Mrps6 Small ribosomal subunit protein bS6m in Mus musculus [P58064]

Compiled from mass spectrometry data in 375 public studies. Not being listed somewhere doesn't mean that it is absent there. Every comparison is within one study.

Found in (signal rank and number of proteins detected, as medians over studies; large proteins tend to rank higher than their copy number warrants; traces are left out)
hepatoma cells | rank 550 of 8600 (1 study)
lung adenocarcinoma cells | rank 540 of 5500 (1 study)
hematopoietic progenitor cells | rank 950 of 6600 (1 study)
intestinal crypts | rank 780 of 4100 (1 study)
intestinal epithelial cells | rank 1200 of 7300 (1 study)
hepatocytes | rank 1000 of 5300 (4 studies, 390 to 3800)
Neuro-2a cells | rank 1200 of 6900 (3 studies, 1000 to 1300)
J774A.1 cells | rank 1100 of 5900 (1 study)
BV-2 cells | rank 1300 of 6200 (3 studies, 1200 to 1600)
pancreatic cancer cells | rank 1400 of 7100 (1 study)
RAW264.7 cells | rank 1300 of 5300 (3 studies, 960 to 3300)
colon (Mus musculus with Citrobacter rodentium) | rank 1200 of 4700 (1 study)
colon epithelium (Mus musculus with Citrobacter rodentium) | rank 1500 of 6300 (1 study)
CGR8 cells | rank 1500 of 6000 (1 study)
KP-1 cells | rank 1200 of 3600 (1 study)
BMA3.1A7 cells | rank 1500 of 5500 (1 study)
pancreatic cancer organoids | rank 1400 of 5100 (1 study)
bone marrow inflammatory monocytes | rank 1700 of 6700 (1 study)
kidney tubules | rank 1600 of 6100 (2 studies, 1500 to 1700)
embryo head | rank 1900 of 7400 (1 study)
glomerulus | rank 1700 of 6100 (3 studies, 1700 to 1900)
brown adipose tissue | rank 1500 of 4700 (7 studies, 1300 to 2200)
Th2 cells | rank 1900 of 7200 (1 study)
right ventricle | rank 1600 of 5000 (2 studies, 1500 to 1700)
activated splenocytes | rank 1600 of 5000 (1 study)
Ba/F3 cells | rank 1700 of 5300 (2 studies, 1400 to 2000)
adipose tissue | rank 1900 of 6500 (1 study)
left ventricle | rank 1700 of 4900 (3 studies, 1500 to 1700)
small intestine | rank 2000 of 6900 (1 study)
intestine | rank 2100 of 7600 (3 studies, 1700 to 2400)
fibroblasts | rank 1900 of 6400 (2 studies, 1600 to 2200)
left atrium | rank 1800 of 5500 (1 study)
renal proximal tubule cells | rank 1100 of 2000 (1 study)
skeletal muscle fibers | rank 1100 of 1800 (1 study)
C2C12 myotubes | rank 1900 of 5300 (2 studies, 850 to 2900)
spinal cord stem cell cultures | rank 2300 of 7700 (1 study)
kidney | rank 2100 of 6200 (14 studies, middle half 1700 to 2600)
cardiomyocytes | rank 2000 of 5800 (2 studies, 1400 to 2700)
CD8+ T cells | rank 2200 of 6800 (12 studies, middle half 1800 to 2600)
primary hepatocytes | rank 1900 of 4900 (2 studies, 730 to 3100)
distal colon | rank 2100 of 6000 (1 study)
heart left ventricle | rank 1900 of 4600 (4 studies, 1400 to 3200)
mIMCD3 cells | rank 2000 of 5400 (1 study)
proximal colon | rank 2100 of 5900 (1 study)
small cell lung cancer cells | rank 2200 of 5700 (1 study)
reprogrammed hepatocytes | rank 1800 of 3800 (1 study)
colon epithelial cells | rank 2200 of 5800 (4 studies, 1700 to 2400)
N9 microglia | rank 2300 of 6300 (1 study)
tenocytes | rank 2300 of 6200 (1 study)
CD4+ T cells | rank 2400 of 7100 (7 studies, 2100 to 3400)
T cells | rank 2500 of 7400 (1 study)
pluripotent stem cells | rank 2400 of 7000 (1 study)
intestinal organoids | rank 2100 of 5300 (2 studies, 2100 to 2200)
ileum | rank 2300 of 6100 (1 study)
CLU177 cells | rank 1900 of 4100 (1 study)
MEF cells | rank 2100 of 5100 (1 study)
KPK cells | rank 1800 of 3700 (1 study)
embryonic fibroblasts | rank 2400 of 6400 (17 studies, middle half 2100 to 2800)
heart | rank 2000 of 4200 (21 studies, middle half 1700 to 2300)
soleus muscle | rank 2100 of 4900 (4 studies, 1400 to 2400)
Y1 cells | rank 1800 of 3400 (1 study)
femur | rank 2400 of 6200 (1 study)
Pfa1 cells | rank 2000 of 4100 (1 study)
MH22a cells | rank 2500 of 6300 (1 study)
LM3 cells | rank 2400 of 5800 (1 study)
kidney medullary cells | rank 2000 of 4200 (1 study)
NIH-3T3 cells | rank 2300 of 5300 (6 studies, 1100 to 2800)
NSC-34 cells | rank 2500 of 6300 (1 study)
pancreatic epithelial cells | rank 2300 of 5400 (1 study)
C2C12 cells | rank 2500 of 6100 (2 studies, 1800 to 3200)
colon | rank 2900 of 8200 (4 studies, 2600 to 3500)
cortical neurons | rank 2500 of 6000 (3 studies, 2100 to 4800)
primary neurons | rank 3100 of 9200 (1 study)
skeletal muscle | rank 2000 of 3700 (6 studies, 1200 to 2800)
cultured microglia | rank 2700 of 7000 (1 study)
heart infarct border zone | rank 1800 of 2900 (1 study)
forearm bone | rank 2600 of 6400 (1 study)
liver | rank 2400 of 5400 (52 studies, middle half 2100 to 2800)
ML-1 cells | rank 2800 of 7000 (1 study)
muscle stem cells | rank 2800 of 6900 (1 study)
B16 cells | rank 2500 of 5600 (1 study)
embryo | rank 2600 of 5700 (1 study)
immortalized bone marrow-derived macrophages | rank 2300 of 4800 (4 studies, 950 to 2900)
pelvis | rank 2700 of 6100 (1 study)
macrophages | rank 2600 of 5500 (2 studies)
primary myoblasts | rank 2500 of 5000 (2 studies, 1500 to 3500)
E0771 cells | rank 2700 of 6000 (1 study)
Pfa1 embryonic fibroblasts | rank 1800 of 2800 (1 study)
embryonic stem cells | rank 2500 of 5000 (20 studies, middle half 2200 to 3100)
cultured hippocampal neurons | rank 2300 of 4400 (1 study)
small intestine epithelium | rank 2300 of 4200 (2 studies, 2100 to 2500)
subcutaneous adipose tissue | rank 3300 of 8700 (1 study)
blood progenitor cells | rank 3200 of 8300 (1 study)
immortalized macrophages | rank 2500 of 4900 (1 study)
gastric epithelial cells | rank 2400 of 4400 (1 study)
LLC cells | rank 2600 of 5500 (1 study)
spermatogonia | rank 3100 of 7300 (1 study)
ovary | rank 3000 of 6900 (2 studies, 2600 to 3400)
visceral adipose tissue | rank 3400 of 8700 (1 study)
IMG microglial cells | rank 3200 of 7700 (2 studies, 2800 to 3600)
GT1-7 cells | rank 2200 of 3700 (1 study)
osteoclasts | rank 2200 of 3500 (1 study)
mast cells | rank 3000 of 6600 (1 study)
gonadal white adipocytes | rank 3300 of 7600 (1 study)
diaphragm | rank 3000 of 6100 (1 study)
cytotoxic T cells | rank 3000 of 6400 (4 studies, 2600 to 3600)
muscle-tendon junction | rank 2300 of 3400 (1 study)
spermatocytes | rank 3300 of 7000 (1 study)
iKras PDAC cells | rank 2800 of 5100 (1 study)
striatum | rank 3500 of 7800 (3 studies, 3200 to 5100)
cerebral cortex | rank 3300 of 6700 (4 studies, 1800 to 4400)
gastruloids | rank 2900 of 5000 (1 study)
cortical astrocytes | rank 3300 of 6500 (1 study)
lung neutrophils | rank 2600 of 3800 (1 study)
Paneth cells | rank 2800 of 4600 (1 study)
preCFU-E bone marrow progenitors | rank 2800 of 4400 (1 study)
right atrium | rank 3100 of 5500 (2 studies, 2400 to 3900)
bEnd.3 cells | rank 3100 of 5300 (2 studies, 2700 to 3400)
stomach | rank 3800 of 8000 (2 studies, 3500 to 4000)
gastrocnemius muscle | rank 2900 of 4700 (2 studies, 2700 to 3100)
cerebellum | rank 3500 of 6900 (1 study)
round spermatids | rank 3600 of 7000 (1 study)
cortical cultures (Mus musculus with Human alphaherpesvirus 1) | rank 2700 of 4100 (1 study)
cancer-associated fibroblasts | rank 3200 of 5500 (1 study)
prefrontal cortex | rank 3400 of 6300 (2 studies, 3200 to 3600)
Paneth cells (Mus musculus with Salmonella enterica) | rank 2900 of 4600 (1 study)
cortical cultures | rank 2800 of 4200 (1 study)
B16-F10 cells | rank 3800 of 7400 (1 study)
brain | rank 3500 of 6300 (18 studies, middle half 2700 to 3800)
Hepa 1-6 cells | rank 3900 of 7800 (1 study)
splenic red pulp macrophages | rank 3500 of 6400 (1 study)
cecum | rank 2900 of 4200 (1 study)
somites | rank 3800 of 7500 (1 study)
T-cell blasts | rank 2800 of 4100 (1 study)
head | rank 3400 of 5800 (1 study)
hippocampal neurons | rank 4000 of 8000 (1 study)
brain endothelial cells | rank 3600 of 6400 (2 studies, 3600 to 3700)
bone marrow monocytes | rank 3000 of 4200 (1 study)
astrocytes | rank 3800 of 6800 (2 studies)
Hoxb8 progenitor cells | rank 3200 of 4800 (1 study)
kidney glomerulus | rank 4300 of 8800 (1 study)
liver sinusoidal endothelial cells | rank 3700 of 6500 (1 study)
thalamus | rank 4300 of 8800 (1 study)
anterior presomitic mesoderm | rank 4000 of 7500 (1 study)
spleen B cells | rank 3600 of 5900 (2 studies, 3400 to 3800)
epididymal white adipose tissue | rank 3200 of 4800 (1 study)
lymph node T cells | rank 3900 of 7000 (1 study)
skin fibroblasts | rank 3400 of 5400 (1 study)
MIN6 cells | rank 3500 of 5600 (2 studies, 1800 to 5200)
dorsal root ganglion | rank 4200 of 7900 (3 studies, 3100 to 4400)
bone marrow-derived macrophages | rank 3700 of 6200 (8 studies, middle half 2400 to 3900)
peritoneal macrophages | rank 3900 of 6800 (1 study)
hippocampus | rank 3800 of 6300 (8 studies, middle half 3500 to 4400)
pancreas | rank 4300 of 7900 (1 study)
cardiac outflow tract | rank 3900 of 6200 (1 study)
microglia | rank 4400 of 8000 (2 studies, 4200 to 4600)
thymus | rank 4400 of 7900 (2 studies, 3900 to 4900)
activated B cells | rank 4400 of 7800 (2 studies, 3400 to 5400)
preosteoclasts | rank 3700 of 5600 (1 study)
MutuDC cells | rank 4000 of 6400 (1 study)
lung | rank 4000 of 6300 (4 studies, 1900 to 4600)
testis | rank 4700 of 8600 (3 studies, 4400 to 5000)
spleen | rank 4600 of 8400 (4 studies, 3900 to 5700)
posterior presomitic mesoderm | rank 4400 of 7400 (1 study)
B cells | rank 4000 of 6000 (1 study)
hypothalamus | rank 4200 of 6300 (3 studies, 2400 to 4900)
lung fibroblasts | rank 4500 of 7100 (1 study)
retina | rank 4600 of 6900 (2 studies, 3900 to 5400)

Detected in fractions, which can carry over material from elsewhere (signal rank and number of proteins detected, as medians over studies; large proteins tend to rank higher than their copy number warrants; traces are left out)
kidney, nuclear extract | rank 560 of 7200 (1 study)
brown adipocytes, mitochondria | rank 380 of 3200 (1 study)
heart, mitochondria | rank 360 of 1700 (3 studies, 360 to 570)
stem cells, chromatin | rank 720 of 4300 (1 study)
brown adipose tissue, mitochondria | rank 780 of 4300 (1 study)
liver, nuclear extract | rank 980 of 6500 (1 study)
hepatic stellate cells, membranes | rank 810 of 3900 (1 study)
liver, mitochondria | rank 580 of 2000 (1 study)
small intestinal epithelial cells, membranes | rank 1100 of 6400 (1 study)
cortical neuron soma, soma | rank 1500 of 5800 (1 study)
bone marrow, membranes | rank 2100 of 8500 (1 study)
cerebral cortex, synaptosomes | rank 2300 of 8100 (1 study)
hippocampus, synaptosomes | rank 2400 of 8100 (1 study)

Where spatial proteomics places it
mitochondrion | E14TG2a cells

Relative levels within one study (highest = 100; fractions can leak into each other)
BV-2 cells 100, cultured microglia 38, microglia 15
kidney 100, liver 81, brain 47
fractions of 4T1 cells: motile vesicles 100, blebbisomes 83, 2800 g pellet 20, large extracellular vesicles 7

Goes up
LPS + IL-4 stimulation vs naive, in primary B cells from mouse lymph nodes, activated in culture: 2.9-fold (n=3)
activated vs naive, in primary B cells from mouse lymph nodes: 2.7-fold (n=3)
LPS and IL-4 (24 h) vs naive, in CD19+ B cells sorted from lymph nodes of adult C57BL/6 mice: 2.3-fold (n=3)
anti-CD40 (40 h) vs naive, in B cells purified from lymph nodes of adult C57BL/6 mice: 2.5-fold (n=3)
anti-CD40 + IL-4 (40 h) vs naive, in B cells purified from lymph nodes of adult C57BL/6 mice: 3.5-fold (n=3)
anti-IgM (40 h) vs naive, in B cells purified from lymph nodes of adult C57BL/6 mice: 4.2-fold (n=3)
anti-IgM + anti-CD40 (40 h) vs naive, in B cells purified from lymph nodes of adult C57BL/6 mice: 4.5-fold (n=3); this study has 2 more such comparisons
chronic inflammation vs control, in CD11b-low precursors, in Ly6C-high CD11b-low monocytes (homeostatic osteoclast precursors) sorted from bone marrow of mice: 1.5-fold (n=4)
CD3/CD28 activation for 24 h vs non-stimulated, empty vector, in primary CD4+ T cells from mice transduced with an empty vector: 1.5-fold (n=4)
CD3/CD28 stimulation for 48 h vs not stimulated, Foxk1 knockout, in CD8+ T cells from wild-type mice: 2-fold (n=4)
CYLD-deficient vs wild-type, day 3 of reprogramming, in mouse embryonic fibroblasts and early iPSC colonies during reprogramming with Yamanaka factors: 1.5-fold (n=3)
CYLD-deficient vs wild-type, day 4 of reprogramming, in mouse embryonic fibroblasts and early iPSC colonies during reprogramming with Yamanaka factors: 1.6-fold (n=3)
Lonp1 siRNA knockdown (48 h) vs non-targeting siRNA, in immortalized mouse embryonic fibroblasts: 2.5-fold (n=3)
Clpp knockout plus Lonp1 knockdown vs control, in immortalized mouse embryonic fibroblasts: 2.5-fold (n=3)
Lonp1 siRNA knockdown vs non-targeting siRNA, both in Clpp knockout cells, in immortalized mouse embryonic fibroblasts: 1.8-fold (n=3)
COX10 knockout vs wild type, in gastrocnemius muscle of adult male mice: 2.2-fold (n=3)
Mterf4 knockout vs control, in Percoll-purified mitochondria from hearts of mice: 2.5-fold (n=4)
Lrpprc knockout vs control, in Percoll-purified mitochondria from hearts of mice: 2.6-fold (n=3)
Lrpprc knockout vs control at 7 weeks of age, in Percoll-purified mitochondria from hearts of mice: 1.9-fold (n=4)
cardiomyocyte Rhot1/2 knockout vs control, at 4 weeks of age, in left ventricular heart tissue of mice with cardiomyocyte-selective Rhot1/2 deletion or controls: 1.6-fold (n=6)
CMTR1 conditional knockout (Emx1-Cre) vs wild type, in hippocampus of 10-week-old male mice: 1.4-fold (n=4)
LPS (6 h) vs untreated, in MARCKS knockout cells, in immortalized mouse macrophages with CRISPR MARCKS knockout: 1.7-fold (n=3)
4 weeks vs 1 week of age, in kidney of C57BL/6J mice: 1.8-fold (n=10)
DEN-induced tumor vs saline-treated liver, in mitochondria isolated from liver of adult C3H/HeJ mice: 2.3-fold (n=8)
hepatocyte Tsc1 knockout with RagA GTP vs wild type, in livers of adult female mice after 24 h fasting: 1.3-fold (n=4)
liver-specific Lonp1 knockout vs wild type, in liver of mice: 2.8-fold (n=3)
long-acting glucagon analogue vs vehicle, chow diet, in liver of mice: 1.9-fold (n=4)
osmotic stress (sucrose 450 mosm/L, 24 h) vs control medium, both mock transfected, in mouse embryonic fibroblast (MEF) cells: 2.1-fold (n=5)
osmotic stress (sucrose 450 mosm/L, 24 h) vs control medium, both Bpgm knockdown, in mouse embryonic fibroblast (MEF) cells: 3.1-fold (n=5)
cold (5 °C) vs thermoneutral (30 °C), 3 weeks, in subcutaneous white adipose tissue of male C57BL/6J mice: 2.9-fold (n=5)
5% protein vs 20% protein diet, both high-carbohydrate, wild type, in white adipose tissue of mice: 2.4-fold (n=4)

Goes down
Myc knockout vs control, in splenic follicular B cells from mice, sorted and activated in culture with anti-IgM and IL-4 for 24 h: 1.6-fold (n=3)
obese vs lean mice, ultracentrifugation-isolated AdEVs, in adipocyte-derived extracellular vesicles from epididymal white adipose tissue of male C57BL/6J mice, isolated by ultracentrifugation: 2.1-fold (n=4)
MYCi361 vs untreated, both activated, in primary B cells from mouse lymph nodes: 1.9-fold (n=3)
sorafenib vs DMSO, in C2C12 mouse myotubes: 1.9-fold (n=3)
Usp30 knockout vs wild type, IL-2 maintained, in in vitro activated cytotoxic T lymphocytes from mouse, maintained in IL-2: 5.6-fold (n=4)
Usp30 knockout vs wild type, both restimulated with anti-CD3 for 4.5 h, in in vitro activated cytotoxic T lymphocytes from mouse, maintained in IL-2: 3.7-fold (n=4)
Usp30 knockout vs wild type, both restimulated with anti-CD3 for 4.5 h plus cycloheximide, in in vitro activated cytotoxic T lymphocytes from mouse, maintained in IL-2: 5.9-fold (n=4)
cycloheximide vs none, during 4.5 h anti-CD3 restimulation, Usp30 knockout, in in vitro activated cytotoxic T lymphocytes from mouse, maintained in IL-2: 1.5-fold (n=4)
1.5 mM IMT (48 h) vs untreated control, in mouse embryonic fibroblasts: 1.7-fold (n=4)
dTAG-V1 (24 h) vs DMSO, in ZFP143-FKBP knock-in E14 mouse embryonic stem cells: 1.7-fold (n=4)
Ssbp1 knockout vs control, in ultrapure mitochondria isolated from hearts of 17-week-old mice: 1.5-fold (n=5)
heterozygous Chchd10 mutant knock-in vs wild type, in heart tissue of mice: 1.3-fold (n=4)
Polrmt knockout vs control, in Percoll-purified mitochondria from hearts of mice: 3.3-fold (n=9)
Tfam knockout vs control, in Percoll-purified mitochondria from hearts of mice: 3.5-fold (n=2)
Twnk knockout vs control, in Percoll-purified mitochondria from hearts of mice: 1.9-fold (n=3)
Pam3CSK4 priming then transfected Kdo2-lipid A vs untreated, in immortalized bone-marrow-derived macrophages from mice: 1.9-fold (n=3)
Pam3CSK4 priming then transfected lipid IVa vs untreated, in immortalized bone-marrow-derived macrophages from mice: 2-fold (n=3)
IMT vs vehicle, both on a chow diet, in liver tissue of adult male C57BL/6N mice on a chow diet: 3.5-fold (n=3)
IMT vs vehicle, both on a high-fat diet, in liver tissue of adult male C57BL/6N mice on a high-fat diet: 3.6-fold (n=3)
IMT vs vehicle, both on a chow diet, in ultrapure mitochondria isolated from liver of adult male C57BL/6N mice on a chow diet: 4-fold (n=3)
IMT vs vehicle, both on a high-fat diet, in ultrapure mitochondria isolated from liver of adult male C57BL/6N mice on a high-fat diet: 4.7-fold (n=3)
day 21 vs day 7 of osteogenic differentiation, in matrix vesicles isolated from extracellular matrix of MC3T3-E1 mouse osteoblast cultures: 2-fold (n=3)
postnatal day 15 vs day 10, in oocytes isolated from mouse ovaries: 2.5-fold (n=6)
24 h 2D culture of primary hepatocytes vs whole liver, in primary hepatocytes isolated from liver of adult male C57BL/6NTac mice and 2D-cultured vs liver of adult male C57BL/6NTac mice: 1.7-fold (n=8)
Pkp2 conditional knockout vs control, in right ventricle of mice: 1.4-fold (n=5)
CAG-TFAM overexpression vs control, in skeletal muscle of C57BL/6N mice: 5.7-fold (n=4)

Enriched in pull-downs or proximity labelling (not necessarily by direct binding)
Twinkle-APEX2 vs empty vector, in APEX2 proximity-labelling streptavidin pull-downs from mouse C2C12 myoblasts: quantified only in Twinkle-APEX2 (n=3)
Twinkle-K320E-APEX2 vs empty vector, in APEX2 proximity-labelling streptavidin pull-downs from mouse C2C12 myoblasts: quantified only in K320E-APEX2 (n=3)
Mta3-FLAG pull-down vs untagged control pull-down, in anti-FLAG pull-downs from nuclear extracts of mouse E14 embryonic stem cells: quantified only in Mta3 bait (n=3, technical repeats)

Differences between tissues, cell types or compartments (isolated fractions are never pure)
MoVes vs small EVs, in extracellular vesicles from mouse 4T1 breast cancer cells: quantified only in MoVes (n=3)
MoVes vs large EVs, in extracellular vesicles from mouse 4T1 breast cancer cells: 13-fold higher (n=3)
kidney vs brain, in Mus musculus: 2.1-fold higher (n=2)
kidney vs liver, ZT4, in Mus musculus nuclear extract: 2.1-fold higher (n=3)
kidney vs liver, ZT7, in Mus musculus nuclear extract: 2.2-fold higher (n=3)
liver vs brain, in Mus musculus: 1.7-fold higher (n=2)
lung vs liver, ZT7, in Mus musculus nuclear extract: 2.3-fold lower (n=3)
lung vs liver, ZT10, in Mus musculus nuclear extract: 3.3-fold lower (n=3)
right atrium vs right ventricle, in heart tissue of mice: 1.6-fold lower (n=3)